**rpl-27, Large ribosomal subunit protein eL27 in Caenorhabditis elegans [P91914]**

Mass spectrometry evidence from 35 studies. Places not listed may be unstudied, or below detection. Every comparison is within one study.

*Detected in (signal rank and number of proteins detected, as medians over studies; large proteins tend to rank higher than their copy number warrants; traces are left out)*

- adult worm — no. 48 of 2100 (1 study)
- gonad — no. 56 of 2500 (1 study)
- embryo — no. 54 of 1900 (1 study)
- whole body — no. 120 of 5100 (9 studies, middle half 85 to 270)
- L4 larva — no. 120 of 3800 (2 studies, 59 to 180)
- whole organism — no. 120 of 4100 (6 studies, 46 to 510)
- larva — no. 130 of 3300 (1 study)
- intestine — no. 100 of 2100 (1 study)
- gravid adult — no. 180 of 3400 (1 study)
- whole animal — no. 240 of 4700 (4 studies, 92 to 460)
- germline — no. 160 of 720 (1 study)
- dauer larva — no. 400 of 3100 (1 study)
- young adult — no. 400 of 3000 (4 studies, 170 to 760)
- whole worm — no. 380 of 1400 (1 study)

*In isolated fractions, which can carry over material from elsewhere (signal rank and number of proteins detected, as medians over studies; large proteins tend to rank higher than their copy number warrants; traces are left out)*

- L4 larva, mitochondria — no. 34 of 5900 (1 study)
- whole animal, polysomes — no. 86 of 2900 (1 study)
- whole animal, insoluble fraction — no. 110 of 3900 (1 study)
- whole-animal lysate, soluble fraction — no. 250 of 4000 (1 study)
- larva, soluble fraction — no. 170 of 790 (1 study)
- whole-animal lysate, insoluble fraction — no. 440 of 2700 (1 study)

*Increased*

- whole daf-2(e1370) mutant Caenorhabditis elegans larvae; L3 larvae (exiting dauer) vs dauer larvae: 4.4-fold (n=3)
- insoluble fraction of lysate from non-synchronized hsp-17 deletion Caenorhabditis elegans heated at 37 °C; added Hsp16.2 vs no added chaperone: 4.9-fold (n=4)
- insoluble fraction of lysate from non-synchronized hsp-17 deletion Caenorhabditis elegans heated at 37 °C; added Sip1 vs no added chaperone: 1.7-fold (n=4)

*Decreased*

- single whole adult Caenorhabditis elegans worms; adult day 10 vs adult day 1: 5-fold (n=10)
- single whole adult Caenorhabditis elegans worms; adult day 5 vs adult day 1: 3.3-fold (n=11)
- single whole adult Caenorhabditis elegans worms; adult day 10 vs adult day 5: 1.6-fold (n=10)
- whole adult C. elegans worms; day 5 vs day 1 of adulthood, wild type: 2.3-fold (n=4)
- whole adult C. elegans worms; day 15 vs day 1 of adulthood, wild type: 5.2-fold (n=4)
- whole adult Caenorhabditis elegans worms fed E. coli HT115; tif-1A RNAi vs control RNAi at adult day 12: 1.7-fold (n=5)
- whole adult Caenorhabditis elegans worms fed E. coli HT115; adult day 12 vs adult day 2, both control RNAi: 1.7-fold (n=5)
- whole wild-type Caenorhabditis elegans worms grown on E. coli; metformin (100 mM) vs untreated, in wild-type worms: 1.5-fold (n=3)

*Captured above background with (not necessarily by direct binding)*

- streptavidin pull-downs from whole-worm lysates of Caenorhabditis elegans; SUTU-7::TurboID pull-down vs rab-3 promoter TurboID control pull-down: 4.9-fold (n=3)
- oligo(dT) pull-downs from young adult wild-type Caenorhabditis elegans worms; UV-crosslinked vs non-crosslinked oligo(dT) capture, wild type: 5.5-fold (n=2)
- oligo(dT) pull-downs from young adult vhl-1(ok161) mutant Caenorhabditis elegans worms; UV-crosslinked vs non-crosslinked oligo(dT) capture, vhl-1(ok161) mutant: 6.1-fold (n=2)

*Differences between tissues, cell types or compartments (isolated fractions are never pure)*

- Caenorhabditis elegans; gonad vs intestine, single-worm tissue: 1.5-fold higher (n=6)

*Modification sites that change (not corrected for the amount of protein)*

- K27 ubiquitination (diGly remnant on lysine) (P91914): whole day-5 adult Caenorhabditis elegans worms; rpn-6 RNAi vs empty-vector RNAi: 2.8-fold higher (n=3)